== lamtor1, Ragulator complex protein LAMTOR1, Danio rerio [E7FBZ6] ==

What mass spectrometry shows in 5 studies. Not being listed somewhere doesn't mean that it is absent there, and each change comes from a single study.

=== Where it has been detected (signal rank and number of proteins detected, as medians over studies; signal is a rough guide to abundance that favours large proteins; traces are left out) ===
sperm  #3300 of 4700 (1 study)
larva  #3800 of 6000 (1 study)
larval trunk  #3700 of 5700 (1 study)
PAC2 cells  #3900 of 6400 (1 study)
embryo  #4900 of 7700 (1 study)

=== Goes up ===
zebrafish PAC2 embryonic cell line cultured cells | day 28 (late stationary phase) vs day 4 (early exponential phase) | 2.1× (n=3)